Title: CRKL, CRK like proto-onco, adaptor protein, Bos taurus

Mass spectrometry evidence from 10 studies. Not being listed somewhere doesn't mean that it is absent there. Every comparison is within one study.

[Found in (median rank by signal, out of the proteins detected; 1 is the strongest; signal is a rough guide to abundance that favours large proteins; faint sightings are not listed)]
rumen epithelium | rank 900 of 3000 (1 study)
arcuate nucleus | rank 1300 of 4300 (1 study)
kidney | rank 1400 of 5200 (1 study)
endometrial epithelial cells | rank 820 of 1700 (1 study)
anterior pituitary | rank 1600 of 3800 (1 study)
corpus luteum | rank 1100 of 1700 (1 study)
cumulus cells | rank 1300 of 2100 (1 study)
submandibular gland | rank 1600 of 3100 (1 study)
MDBK cells (Bos taurus with Caprine alphaherpesvirus 1) | rank 1600 of 3100 (1 study)
MDBK cells | rank 1600 of 3100 (1 study)
testis | rank 2000 of 4400 (1 study)

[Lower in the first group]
pregnancy month >7 vs month 1-2, in corpus luteum of German Fleckvieh dairy cows: 1.6x (n=8)